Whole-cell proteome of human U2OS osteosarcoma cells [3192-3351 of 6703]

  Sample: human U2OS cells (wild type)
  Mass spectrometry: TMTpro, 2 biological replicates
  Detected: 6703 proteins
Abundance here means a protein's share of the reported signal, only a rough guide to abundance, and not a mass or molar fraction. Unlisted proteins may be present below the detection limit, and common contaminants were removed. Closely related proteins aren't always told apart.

{"Gene name": "NEDD4L", "Protein": "E3 ubiquitin-protein ligase NEDD4-like", "Share (ppm)": 67}
{"Gene name": "OTUD6B", "Protein": "Deubiquitinase OTUD6B", "Share (ppm)": 67}
{"Gene name": "PPAN", "Protein": "Suppressor of SWI4 1 homolog", "Share (ppm)": 67}
{"Gene name": "PVR", "Protein": "Poliovirus receptor", "Share (ppm)": 67}
{"Gene name": "SETD3", "Protein": "Actin-histidine N-methyltransferase", "Share (ppm)": 67}
{"Gene name": "ARHGEF11", "Protein": "Rho guanine nucleotide exchange factor 11", "Share (ppm)": 67}
{"Gene name": "SPRYD4", "Protein": "SPRY domain-containing protein 4", "Share (ppm)": 67}
{"Gene name": "AAR2", "Protein": "Protein AAR2 homolog", "Share (ppm)": 67}
{"Gene name": "NUP42", "Protein": "Nucleoporin NUP42", "Share (ppm)": 67}
{"Gene name": "DNPEP", "Protein": "Aspartyl aminopeptidase", "Share (ppm)": 67}
{"Gene name": "SLC25A11", "Protein": "Mitochondrial 2-oxoglutarate/malate carrier protein", "Share (ppm)": 67}
{"Gene name": "SH3BGRL3", "Protein": "SH3 domain-binding glutamic acid-rich-like protein 3", "Share (ppm)": 67}
{"Gene name": "ALKBH5", "Protein": "RNA demethylase ALKBH5", "Share (ppm)": 67}
{"Gene name": "PIP4K2C", "Protein": "Phosphatidylinositol 5-phosphate 4-kinase type-2 gamma", "Share (ppm)": 67}
{"Gene name": "NT5DC2", "Protein": "5'-nucleotidase domain-containing protein 2", "Share (ppm)": 67}
{"Gene name": "ALG5", "Protein": "Dolichyl-phosphate beta-glucosyltransferase", "Share (ppm)": 67}
{"Gene name": "HMOX1", "Protein": "Heme oxygenase 1", "Share (ppm)": 67}
{"Gene name": "UCHL5", "Protein": "Ubiquitin carboxyl-terminal hydrolase isozyme L5", "Share (ppm)": 67}
{"Gene name": "LNPK", "Protein": "Endoplasmic reticulum junction formation protein lunapark", "Share (ppm)": 67}
{"Gene name": "KRI1", "Protein": "Protein KRI1 homolog", "Share (ppm)": 66}
{"Gene name": "DPYSL4", "Protein": "Dihydropyrimidinase-related protein 4", "Share (ppm)": 66}
{"Gene name": "CDYL", "Protein": "Chromodomain Y-like protein", "Share (ppm)": 66}
{"Gene name": "METAP1", "Protein": "Methionine aminopeptidase 1", "Share (ppm)": 66}
{"Gene name": "CTH", "Protein": "Cystathionine gamma-lyase", "Share (ppm)": 66}
{"Gene name": "IMPDH1", "Protein": "Inosine-5'-monophosphate dehydrogenase 1", "Share (ppm)": 66}
{"Gene name": "TASOR2", "Protein": "Protein TASOR 2", "Share (ppm)": 66}
{"Gene name": "THOC6", "Protein": "THO complex subunit 6", "Share (ppm)": 66}
{"Gene name": "DERL1", "Protein": "Derlin-1", "Share (ppm)": 66}
{"Gene name": "ALDH16A1", "Protein": "Aldehyde dehydrogenase family 16 member A1", "Share (ppm)": 66}
{"Gene name": "LSM12", "Protein": "Protein LSM12", "Share (ppm)": 66}
{"Gene name": "OGFR", "Protein": "Opioid growth factor receptor", "Share (ppm)": 66}
{"Gene name": "MRPS17", "Protein": "Small ribosomal subunit protein uS17m", "Share (ppm)": 66}
{"Gene name": "KIDINS220", "Protein": "Kinase D-interacting substrate of 220 kDa", "Share (ppm)": 66}
{"Gene name": "IFT74", "Protein": "Intraflagellar transport protein 74 homolog", "Share (ppm)": 66}
{"Gene name": "NCKIPSD", "Protein": "NCK-interacting protein with SH3 domain", "Share (ppm)": 66}
{"Gene name": "CXorf38", "Protein": "Uncharacterized protein CXorf38", "Share (ppm)": 66}
{"Gene name": "MRPS30", "Protein": "Large ribosomal subunit protein mL65", "Share (ppm)": 66}
{"Gene name": "USP13", "Protein": "Ubiquitin carboxyl-terminal hydrolase 13", "Share (ppm)": 66}
{"Gene name": "STK4", "Protein": "Serine/threonine-protein kinase 4", "Share (ppm)": 66}
{"Gene name": "RELA", "Protein": "Transcription factor p65", "Share (ppm)": 66}
{"Gene name": "AP1S1", "Protein": "AP-1 complex subunit sigma-1A", "Share (ppm)": 66}
{"Gene name": "RPF2", "Protein": "Ribosome production factor 2 homolog", "Share (ppm)": 66}
{"Gene name": "ARL6", "Protein": "ADP-ribosylation factor-like protein 6", "Share (ppm)": 66}
{"Gene name": "PPP2CA", "Protein": "Serine/threonine-protein phosphatase 2A catalytic subunit alpha isoform", "Share (ppm)": 66}
{"Gene name": "SAMD9", "Protein": "Sterile alpha motif domain-containing protein 9", "Share (ppm)": 66}
{"Gene name": "NCOA7", "Protein": "Nuclear receptor coactivator 7", "Share (ppm)": 66}
{"Gene name": "ERGIC1", "Protein": "Endoplasmic reticulum-Golgi intermediate compartment protein 1", "Share (ppm)": 66}
{"Gene name": "UBFD1", "Protein": "Ubiquitin domain-containing protein UBFD1", "Share (ppm)": 66}
{"Gene name": "S100A16", "Protein": "Protein S100-A16", "Share (ppm)": 66}
{"Gene name": "PUS7L", "Protein": "Pseudouridylate synthase PUS7L", "Share (ppm)": 66}
{"Gene name": "SMN1", "Protein": "Survival motor neuron protein", "Share (ppm)": 66}
{"Gene name": "TRIM5", "Protein": "Tripartite motif-containing protein 5", "Share (ppm)": 66}
{"Gene name": "RIOX2", "Protein": "Ribosomal oxygenase 2", "Share (ppm)": 66}
{"Gene name": "PARG", "Protein": "Poly(ADP-ribose) glycohydrolase", "Share (ppm)": 66}
{"Gene name": "CDKN2AIP", "Protein": "CDKN2A-interacting protein", "Share (ppm)": 65}
{"Gene name": "IAH1", "Protein": "Isoamyl acetate-hydrolyzing esterase 1 homolog", "Share (ppm)": 65}
{"Gene name": "OSBPL11", "Protein": "Oxysterol-binding protein-related protein 11", "Share (ppm)": 65}
{"Gene name": "BROX", "Protein": "BRO1 domain-containing protein BROX", "Share (ppm)": 65}
{"Gene name": "RPF1", "Protein": "Ribosome production factor 1", "Share (ppm)": 65}
{"Gene name": "P3H3", "Protein": "Prolyl 3-hydroxylase 3", "Share (ppm)": 65}
{"Gene name": "NKRF", "Protein": "NF-kappa-B-repressing factor", "Share (ppm)": 65}
{"Gene name": "E2F4", "Protein": "Transcription factor E2F4", "Share (ppm)": 65}
{"Gene name": "LRRC8A", "Protein": "Volume-regulated anion channel subunit LRRC8A", "Share (ppm)": 65}
{"Gene name": "GLRX5", "Protein": "Glutaredoxin-related protein 5, mitochondrial", "Share (ppm)": 65}
{"Gene name": "DAXX", "Protein": "Death domain-associated protein 6", "Share (ppm)": 65}
{"Gene name": "ALG11", "Protein": "GDP-Man:Man(3)GlcNAc(2)-PP-Dol alpha-1,2-mannosyltransferase", "Share (ppm)": 65}
{"Gene name": "PACSIN3", "Protein": "Protein kinase C and casein kinase substrate in neurons protein 3", "Share (ppm)": 65}
{"Gene name": "EED", "Protein": "Polycomb protein EED", "Share (ppm)": 65}
{"Gene name": "PNO1", "Protein": "RNA-binding protein PNO1", "Share (ppm)": 65}
{"Gene name": "BCL2L13", "Protein": "Bcl-2-like protein 13", "Share (ppm)": 65}
{"Gene name": "SCD", "Protein": "Stearoyl-CoA desaturase", "Share (ppm)": 65}
{"Gene name": "UQCC2", "Protein": "Ubiquinol-cytochrome c reductase complex assembly factor 2", "Share (ppm)": 65}
{"Gene name": "CYB5R1", "Protein": "NADH-cytochrome b5 reductase 1", "Share (ppm)": 65}
{"Gene name": "ERCC4", "Protein": "DNA repair endonuclease XPF", "Share (ppm)": 65}
{"Gene name": "MRPS2", "Protein": "Small ribosomal subunit protein uS2m", "Share (ppm)": 65}
{"Gene name": "ARHGEF12", "Protein": "Rho guanine nucleotide exchange factor 12", "Share (ppm)": 65}
{"Gene name": "PYCR3", "Protein": "Pyrroline-5-carboxylate reductase 3", "Share (ppm)": 65}
{"Gene name": "WDFY3", "Protein": "WD repeat and FYVE domain-containing protein 3", "Share (ppm)": 65}
{"Gene name": "KIF22", "Protein": "Kinesin-like protein KIF22", "Share (ppm)": 65}
{"Gene name": "DAZAP1", "Protein": "DAZ-associated protein 1", "Share (ppm)": 65}
{"Gene name": "BOD1L1", "Protein": "Biorientation of chromosomes in cell division protein 1-like 1", "Share (ppm)": 64}
{"Gene name": "HERC1", "Protein": "Probable E3 ubiquitin-protein ligase HERC1", "Share (ppm)": 64}
{"Gene name": "PAN2", "Protein": "PAN2-PAN3 deadenylation complex catalytic subunit PAN2", "Share (ppm)": 64}
{"Gene name": "INTS5", "Protein": "Integrator complex subunit 5", "Share (ppm)": 64}
{"Gene name": "POLR3A", "Protein": "DNA-directed RNA polymerase III subunit RPC1", "Share (ppm)": 64}
{"Gene name": "SLC5A3", "Protein": "Sodium/myo-inositol cotransporter", "Share (ppm)": 64}
{"Gene name": "NCK2", "Protein": "Cytoplasmic protein NCK2", "Share (ppm)": 64}
{"Gene name": "CDCA2", "Protein": "Cell division cycle-associated protein 2", "Share (ppm)": 64}
{"Gene name": "SLC35F6", "Protein": "Solute carrier family 35 member F6", "Share (ppm)": 64}
{"Gene name": "PLK1", "Protein": "Serine/threonine-protein kinase PLK1", "Share (ppm)": 64}
{"Gene name": "ANKS1A", "Protein": "Ankyrin repeat and SAM domain-containing protein 1A", "Share (ppm)": 64}
{"Gene name": "EEFSEC", "Protein": "Selenocysteine-specific elongation factor", "Share (ppm)": 64}
{"Gene name": "CREBBP", "Protein": "CREB-binding protein", "Share (ppm)": 64}
{"Gene name": "EPHX2", "Protein": "Bifunctional epoxide hydrolase 2", "Share (ppm)": 64}
{"Gene name": "SEC61B", "Protein": "Protein transport protein Sec61 subunit beta", "Share (ppm)": 64}
{"Gene name": "ZBTB10", "Protein": "Zinc finger and BTB domain-containing protein 10", "Share (ppm)": 64}
{"Gene name": "SLC25A22", "Protein": "Mitochondrial glutamate carrier 1", "Share (ppm)": 64}
{"Gene name": "ARG2", "Protein": "Arginase-2, mitochondrial", "Share (ppm)": 64}
{"Gene name": "PIH1D1", "Protein": "PIH1 domain-containing protein 1", "Share (ppm)": 64}
{"Gene name": "NSMCE4A", "Protein": "Non-structural maintenance of chromosomes element 4 homolog A", "Share (ppm)": 64}
{"Gene name": "GSTCD", "Protein": "Glutathione S-transferase C-terminal domain-containing protein", "Share (ppm)": 64}
{"Gene name": "SERPINB1", "Protein": "Leukocyte elastase inhibitor", "Share (ppm)": 64}
{"Gene name": "EFR3A", "Protein": "Protein EFR3 homolog A", "Share (ppm)": 64}
{"Gene name": "MTR", "Protein": "Methionine synthase", "Share (ppm)": 64}
{"Gene name": "POLD2", "Protein": "DNA polymerase delta subunit 2", "Share (ppm)": 64}
{"Gene name": "MTUS1", "Protein": "Microtubule-associated tumor suppressor 1", "Share (ppm)": 64}
{"Gene name": "CAMK4", "Protein": "Calcium/calmodulin-dependent protein kinase type IV", "Share (ppm)": 64}
{"Gene name": "RBMS1", "Protein": "RNA-binding motif, single-stranded-interacting protein 1", "Share (ppm)": 63}
{"Gene name": "NDRG1", "Protein": "Protein NDRG1", "Share (ppm)": 63}
{"Gene name": "CPSF4", "Protein": "Cleavage and polyadenylation specificity factor subunit 4", "Share (ppm)": 63}
{"Gene name": "KPNA4", "Protein": "Importin subunit alpha-3", "Share (ppm)": 63}
{"Gene name": "GAN", "Protein": "Gigaxonin", "Share (ppm)": 63}
{"Gene name": "BCL9L", "Protein": "B-cell CLL/lymphoma 9-like protein", "Share (ppm)": 63}
{"Gene name": "TRAPPC6B", "Protein": "Trafficking protein particle complex subunit 6B", "Share (ppm)": 63}
{"Gene name": "CCN1", "Protein": "CCN family member 1", "Share (ppm)": 63}
{"Gene name": "RIMOC1", "Protein": "RAB7A-interacting MON1-CCZ1 complex subunit 1", "Share (ppm)": 63}
{"Gene name": "TIMM23", "Protein": "Mitochondrial import inner membrane translocase subunit Tim23", "Share (ppm)": 63}
{"Gene name": "ITPRIP", "Protein": "Inositol 1,4,5-trisphosphate receptor-interacting protein", "Share (ppm)": 63}
{"Gene name": "PCF11", "Protein": "Pre-mRNA cleavage complex 2 protein Pcf11", "Share (ppm)": 63}
{"Gene name": "SENP3", "Protein": "Sentrin-specific protease 3", "Share (ppm)": 63}
{"Gene name": "NCOR1", "Protein": "Nuclear receptor corepressor 1", "Share (ppm)": 63}
{"Gene name": "ARIH2", "Protein": "E3 ubiquitin-protein ligase ARIH2", "Share (ppm)": 63}
{"Gene name": "FBXL18", "Protein": "F-box/LRR-repeat protein 18", "Share (ppm)": 63}
{"Gene name": "GAK", "Protein": "Cyclin-G-associated kinase", "Share (ppm)": 63}
{"Gene name": "GNA12", "Protein": "Guanine nucleotide-binding protein subunit alpha-12", "Share (ppm)": 63}
{"Gene name": "VPS53", "Protein": "Vacuolar protein sorting-associated protein 53 homolog", "Share (ppm)": 63}
{"Gene name": "MCRIP1", "Protein": "Mapk-regulated corepressor-interacting protein 1", "Share (ppm)": 63}
{"Gene name": "DRAP1", "Protein": "Dr1-associated corepressor", "Share (ppm)": 63}
{"Gene name": "CHTF18", "Protein": "Chromosome transmission fidelity protein 18 homolog", "Share (ppm)": 63}
{"Gene name": "LEMD2", "Protein": "LEM domain-containing protein 2", "Share (ppm)": 63}
{"Gene name": "RBPJ", "Protein": "Recombining binding protein suppressor of hairless", "Share (ppm)": 63}
{"Gene name": "EPS8", "Protein": "Epidermal growth factor receptor kinase substrate 8", "Share (ppm)": 63}
{"Gene name": "TMEM87A", "Protein": "Transmembrane protein 87A", "Share (ppm)": 63}
{"Gene name": "PIP4P1", "Protein": "Type 1 phosphatidylinositol 4,5-bisphosphate 4-phosphatase", "Share (ppm)": 63}
{"Gene name": "MTMR12", "Protein": "Myotubularin-related protein 12", "Share (ppm)": 63}
{"Gene name": "TEX264", "Protein": "Testis-expressed protein 264", "Share (ppm)": 63}
{"Gene name": "ACSS3", "Protein": "Acyl-CoA synthetase short-chain family member 3, mitochondrial", "Share (ppm)": 63}
{"Gene name": "NEK9", "Protein": "Serine/threonine-protein kinase Nek9", "Share (ppm)": 63}
{"Gene name": "PHF14", "Protein": "PHD finger protein 14", "Share (ppm)": 63}
{"Gene name": "TBC1D9B", "Protein": "TBC1 domain family member 9B", "Share (ppm)": 63}
{"Gene name": "KALRN", "Protein": "Kalirin", "Share (ppm)": 62}
{"Gene name": "ATP11B", "Protein": "Phospholipid-transporting ATPase IF", "Share (ppm)": 62}
{"Gene name": "TOR1B", "Protein": "Torsin-1B", "Share (ppm)": 62}
{"Gene name": "INPP5F", "Protein": "Phosphatidylinositide phosphatase SAC2", "Share (ppm)": 62}
{"Gene name": "GOSR1", "Protein": "Golgi SNAP receptor complex member 1", "Share (ppm)": 62}
{"Gene name": "GLE1", "Protein": "mRNA export factor GLE1", "Share (ppm)": 62}
{"Gene name": "NXN", "Protein": "Nucleoredoxin", "Share (ppm)": 62}
{"Gene name": "ATF7IP", "Protein": "Activating transcription factor 7-interacting protein 1", "Share (ppm)": 62}
{"Gene name": "EMC8", "Protein": "ER membrane protein complex subunit 8", "Share (ppm)": 62}
{"Gene name": "TXNDC9", "Protein": "Thioredoxin domain-containing protein 9", "Share (ppm)": 62}
{"Gene name": "TTF1", "Protein": "Transcription termination factor 1", "Share (ppm)": 62}
{"Gene name": "EXD2", "Protein": "Exonuclease 3'-5' domain-containing protein 2", "Share (ppm)": 62}
{"Gene name": "ACAD10", "Protein": "Acyl-CoA dehydrogenase family member 10", "Share (ppm)": 62}
{"Gene name": "SNAP29", "Protein": "Synaptosomal-associated protein 29", "Share (ppm)": 62}
{"Gene name": "SCAF4", "Protein": "SR-related and CTD-associated factor 4", "Share (ppm)": 62}
{"Gene name": "SMARCAL1", "Protein": "SWI/SNF-related matrix-associated actin-dependent regulator of chromatin subfamily A-like protein 1", "Share (ppm)": 62}
{"Gene name": "MAPK8", "Protein": "Mitogen-activated protein kinase 8", "Share (ppm)": 62}
{"Gene name": "MAP4K5", "Protein": "Mitogen-activated protein kinase kinase kinase kinase 5", "Share (ppm)": 62}
{"Gene name": "SCLY", "Protein": "Selenocysteine lyase", "Share (ppm)": 62}
{"Gene name": "UBR3", "Protein": "E3 ubiquitin-protein ligase UBR3", "Share (ppm)": 62}